## ycgB (Uncharacterized protein YcgB), Escherichia coli [P29013]

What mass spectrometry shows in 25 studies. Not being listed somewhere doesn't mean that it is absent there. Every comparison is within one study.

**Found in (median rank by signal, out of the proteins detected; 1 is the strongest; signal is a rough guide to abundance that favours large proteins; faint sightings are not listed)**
- biofilm | no. 680 of 2100 (2 studies, 500 to 850)
- adhered cells | no. 550 of 1000 (1 study)
- cultured cells | no. 1100 of 2100 (13 studies, middle half 990 to 1300)
- cultured cells (Escherichia coli with Escherichia phage hildybeyeler) | no. 1300 of 2400 (1 study)

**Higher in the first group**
- human serum vs RPMI medium, 2 h — Escherichia coli clinical strain MS14384 cells — 1.9x (n=6)
- fur deletion vs wild type, anaerobic growth — uropathogenic Escherichia coli CFT073 cells grown in MOPS glucose minimal medium — 2.4x (n=3)
- aerobic vs anaerobic growth, wild type — Escherichia coli K-12 MG1655 cells grown in MOPS glucose minimal medium — 1.8x (n=3)
- early stationary phase vs exponential phase — Escherichia coli K-12 DH5α cells grown in M9LB medium — 3x (n=3)
- sdsR deletion vs wild type — Escherichia coli K-12 MG1655 cells grown in Gutnick minimal medium and nitrogen-starved for 24 h — 1.5x (n=3)

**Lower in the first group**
- editing-deficient IleRS vs wild-type IleRS, both with clpB deletion and valine added — Escherichia coli K-12 cells — 1.8x (n=4)
- norvaline added vs no addition, editing-deficient IleRS with clpB deletion — Escherichia coli K-12 cells — 1.7x (n=4)
- valine added vs no addition, editing-deficient IleRS — Escherichia coli K-12 cells — 1.9x (n=4)
- norvaline added vs no addition, editing-deficient IleRS — Escherichia coli K-12 cells — 2.3x (n=4)
- 90 min outgrowth vs stationary phase (0 min) — Escherichia coli K-12 cells growing in LB — 3.3x (n=2)
- lon E240K suppressor vs rnpA49 parent, both at 30 C — Escherichia coli K-12 MG1655 cultures — 1.4x (n=2)
- tusA deletion vs wild type — Escherichia coli BW25113 cells grown anaerobically in LB with nitrate — 3.4x (n=3)
- mnmA deletion vs wild type — Escherichia coli BW25113 cells grown anaerobically in LB with nitrate — 3.6x (n=3)
- evolved K4Me1 vs K4e parental strain, during mevalonate production — engineered formatotrophic Escherichia coli K4 strains carrying the mevalonate pathway plasmid — 5.8x (n=4)
- evolved K4Me2 vs K4e parental strain, during mevalonate production — engineered formatotrophic Escherichia coli K4 strains carrying the mevalonate pathway plasmid — 6x (n=4)

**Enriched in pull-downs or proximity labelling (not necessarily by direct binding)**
- Resc4 pull-down vs column without bait — soluble lysate of Escherichia coli on Ni-NTA columns — quantified only in Resc4 bait (n=2)